**Coatomer subunit zeta-2 (COPZ2) in Oryza sativa**

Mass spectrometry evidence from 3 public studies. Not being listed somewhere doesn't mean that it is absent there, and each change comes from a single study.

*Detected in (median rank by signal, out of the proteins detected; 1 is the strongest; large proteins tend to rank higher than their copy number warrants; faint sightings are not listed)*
  seed | rank 1400 of 6000 (1 study)
  leaf | rank 2300 of 7500 (3 studies, 2200 to 3200)

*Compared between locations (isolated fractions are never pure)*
  Oryza sativa | seed vs leaf | 1.8-fold higher (n=3)